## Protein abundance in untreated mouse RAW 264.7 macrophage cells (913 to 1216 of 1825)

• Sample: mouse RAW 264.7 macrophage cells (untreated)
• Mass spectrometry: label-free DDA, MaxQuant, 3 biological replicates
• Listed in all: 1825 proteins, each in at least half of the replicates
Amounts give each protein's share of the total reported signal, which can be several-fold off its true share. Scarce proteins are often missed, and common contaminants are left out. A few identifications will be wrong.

Eif4g2: 88 ppm; Elmo1: 88 ppm; Marcksl1: 87 ppm; Larp1: 87 ppm; Hadha: 87 ppm; Tomm34: 87 ppm; Rnf126: 86 ppm; Ddx17: 86 ppm; Myef2: 86 ppm; Drg2: 86 ppm; Plod3: 86 ppm; Bag6: 85 ppm; Slk: 85 ppm; Prrc2c: 85 ppm; Pbdc1: 84 ppm; Ppm1g: 84 ppm; Adk: 84 ppm, seen in 2 of 3; Dync1li1: 84 ppm; Oxct1: 84 ppm; Tigar: 84 ppm; Tmx3: 83 ppm; Ppp1r2: 83 ppm; Ppme1: 83 ppm; Tapbp: 82 ppm; Stx4: 82 ppm; Plekho2: 82 ppm; Slc25a13: 82 ppm.
Hmox2: 82 ppm; Acadl: 82 ppm; Mcm5: 82 ppm; Lig1: 82 ppm; Ctss: 81 ppm; Eif4a3: 81 ppm; Csnk2a1: 81 ppm; Afg2a/Katnal2: 80 ppm; Crkl: 80 ppm; Pygb: 80 ppm; Slc16a1: 80 ppm; Lyar: 80 ppm; Snrpf: 79 ppm; Ctnnd1: 79 ppm; Eif3m: 79 ppm; Cd2ap: 79 ppm; Adh5: 79 ppm; Crk: 79 ppm; Ilf3: 79 ppm; Atp5pb: 79 ppm; Sec61g: 79 ppm; Stom: 78 ppm; Ddx46: 78 ppm; Trim25: 78 ppm; Clns1a: 78 ppm; Ccar2: 78 ppm; Nt5c: 78 ppm.
Cops3: 77 ppm; Luc7l3: 77 ppm; Mthfd1l: 77 ppm; Spcs3: 77 ppm; Lbr: 77 ppm; Ptk2b: 76 ppm; Cdc34: 75 ppm; Osbpl8: 75 ppm; Btf3l4: 75 ppm; Csprs/Sp100: 75 ppm; Hibadh: 75 ppm; Myo1c: 75 ppm; Ap2b1: 74 ppm; Atg3: 74 ppm; Pgrmc2: 74 ppm; Ide: 74 ppm; Gns: 74 ppm; Edc4: 74 ppm; Psmb2: 74 ppm, seen in 2 of 3; Dnajc2: 74 ppm; Tmed5: 73 ppm, seen in 2 of 3; Dazap1: 73 ppm; Suclg2: 73 ppm; Cc2d1b: 73 ppm; Atp5f1c: 73 ppm; Hpf1: 72 ppm; Sec31a: 72 ppm.
Ik: 72 ppm; Sf3a3: 72 ppm; Fkbp15: 72 ppm; Dnajb6/Dnajb2/Dnajb7: 72 ppm; Hcfc1: 71 ppm; Kpna3: 71 ppm; Hexb: 71 ppm; Ranbp2: 71 ppm; Esyt1: 71 ppm; Acin1: 71 ppm; Septin11: 71 ppm, seen in 2 of 3; Swap70: 71 ppm; Smarca4: 71 ppm; Was: 71 ppm; Tomm70: 71 ppm; Tsfm: 70 ppm; Tbc1d15: 70 ppm; Plpbp: 70 ppm; Dok2: 70 ppm; Pdhb: 69 ppm; Arfip1: 69 ppm; Cyba: 69 ppm; Hk3: 69 ppm; Selenof: 69 ppm; Eef1e1: 68 ppm; Psmd4: 68 ppm; Dnaja1: 68 ppm.
Dad1: 68 ppm; Pdha1: 68 ppm; Ndufs3: 68 ppm; Srrt: 68 ppm; Mlec: 68 ppm; Prep: 67 ppm; Naa15: 67 ppm; Asah1: 67 ppm; Dnaaf5: 67 ppm; Gfm1: 67 ppm; Rpl28: 67 ppm, seen in 2 of 3; Sfxn1: 67 ppm; Gspt1/Gspt2: 67 ppm; Ecpas: 67 ppm; Gtf2i: 66 ppm; Alox5ap: 66 ppm; Vps13c: 66 ppm; Ddx39a: 66 ppm; Fnbp1: 65 ppm; Cd44: 65 ppm; Psma3: 65 ppm; Top2b: 65 ppm; Dbnl: 65 ppm; Mcm4: 65 ppm, seen in 2 of 3; Dnm2: 65 ppm; Blmh: 64 ppm; Anxa11: 64 ppm.
Pdcd11: 64 ppm; Rhog: 64 ppm, seen in 2 of 3; Chp1: 64 ppm; Tmem168: 64 ppm; Pdcd6: 64 ppm; Manba: 64 ppm; Slc25a11: 63 ppm; Lsp1: 63 ppm; Ipo9: 63 ppm; Smarce1: 62 ppm; Agps: 62 ppm; Ergic1: 62 ppm; Pycr2: 62 ppm; Oas1a: 62 ppm; Sqstm1: 62 ppm; Snapin: 62 ppm; Bri3bp: 61 ppm; Arl8b: 61 ppm; Galnt7: 61 ppm; Isca2: 61 ppm; Srsf5: 61 ppm; Cdv3: 61 ppm; Gtf2e1: 60 ppm; Msto1: 60 ppm; Ifi44: 60 ppm; Smc2: 60 ppm; Inpp5d: 60 ppm.
Sacm1l: 60 ppm; Zbtb8os: 60 ppm; Acy1: 60 ppm; Denr: 60 ppm; Sub1: 60 ppm, seen in 2 of 3; Serpinb8: 60 ppm; Txn2: 60 ppm, seen in 2 of 3; Vbp1: 59 ppm; Sil1: 59 ppm; Abcf1: 59 ppm, seen in 2 of 3; Zc3h15: 59 ppm; Mapk14: 59 ppm; Prps2: 59 ppm; Srp68: 59 ppm; Sympk: 59 ppm; Rpl35a: 59 ppm; Ddx3y: 58 ppm; Commd3: 58 ppm; Dusp3: 58 ppm; Ckap5: 58 ppm; Chmp5: 58 ppm; Cyfip1: 58 ppm; Sh3bp1: 58 ppm; Pak1: 58 ppm; Atxn10: 57 ppm; Sf3b4: 57 ppm; Atp6ap1: 57 ppm.
Crlf3: 57 ppm; Upf1: 57 ppm; Hmgcl: 57 ppm; Csk: 56 ppm; Atp6v1h: 56 ppm; Ap1g1: 56 ppm; Gys1: 56 ppm; Huwe1: 56 ppm; Arhgap45: 56 ppm; Mta2: 55 ppm; Septin9: 55 ppm; Mrpl43: 55 ppm; Pip4k2a: 55 ppm; Pex14: 55 ppm; Rab21: 55 ppm; Wars1: 55 ppm; Bak1: 55 ppm; Gatm: 55 ppm; Pmm2: 54 ppm; Pcyt2: 54 ppm; Ap2a1: 54 ppm; Psma4: 54 ppm; Rpl19: 53 ppm; Actl6a: 53 ppm; Srrm1: 53 ppm; Nras/Kras/Hras: 53 ppm; Smc3: 53 ppm.
Capn2: 53 ppm; Isyna1: 53 ppm; Plod1: 53 ppm; Psip1: 53 ppm; Hat1: 53 ppm; Dbt: 53 ppm; Rab18: 53 ppm; Prpf31: 52 ppm; Rnps1: 52 ppm; Srp14: 52 ppm; Xpot: 52 ppm; Supt6h: 52 ppm; Arsb: 52 ppm; Ptk2: 52 ppm; Gbf1: 52 ppm; Rhoc: 51 ppm; Rpl30: 51 ppm; Elp1: 51 ppm; Capns1: 51 ppm; Apmap: 51 ppm; Nmt1: 51 ppm; Ptpa: 51 ppm, seen in 2 of 3; Pes1: 51 ppm; Ralb: 51 ppm; Bnip1: 51 ppm; Emc7: 50 ppm; Aifm1: 50 ppm.
Cep70: 50 ppm; Pdhx: 50 ppm; Fxyd5: 50 ppm; Sin3a: 49 ppm; Mydgf: 49 ppm; Vps4b: 49 ppm; Ubr4: 49 ppm; Napa: 49 ppm; Ppp1r18: 49 ppm; Psmg1: 48 ppm; Eif1ax: 48 ppm; Erlin2: 48 ppm; Pus1: 48 ppm; Eea1: 48 ppm; Rad21: 48 ppm; Ndufa2: 48 ppm; Cops4: 48 ppm; Hypk: 47 ppm, seen in 2 of 3; Msr1: 47 ppm; Cep170: 47 ppm; Eif3i: 47 ppm; Wdr12: 47 ppm; Vamp3: 47 ppm; Tlr7: 47 ppm; Atp5if1: 47 ppm, seen in 2 of 3; Trmt2a: 47 ppm; Nifk: 46 ppm.
Actn1: 46 ppm; Cbfb: 46 ppm; Ttll12: 46 ppm; Srp54: 46 ppm; Timm50: 46 ppm; Tm9sf2: 45 ppm; Letm1: 45 ppm; Ddx18: 45 ppm; Hp1bp3: 45 ppm; Cd74: 45 ppm; Sfxn3: 45 ppm; Gna13: 45 ppm; Sgta: 45 ppm; Stat1: 45 ppm; Prxl2a: 45 ppm; Sf3b3: 44 ppm; Ogt: 44 ppm; Gigyf2: 44 ppm; Frg1: 44 ppm; Spr: 44 ppm; Fam114a2: 44 ppm, seen in 2 of 3; Eif4e: 44 ppm; Nup43: 44 ppm; Rfc4: 44 ppm; Dut: 44 ppm, seen in 2 of 3; Cluh: 43 ppm; Eci1: 43 ppm.
Ppp2r2a/Ppp2r2d: 43 ppm; Pea15: 43 ppm; Cttnbp2nl: 43 ppm; Rpl36a: 43 ppm; Praf2: 43 ppm; Rfc2: 43 ppm; Lamtor5: 43 ppm.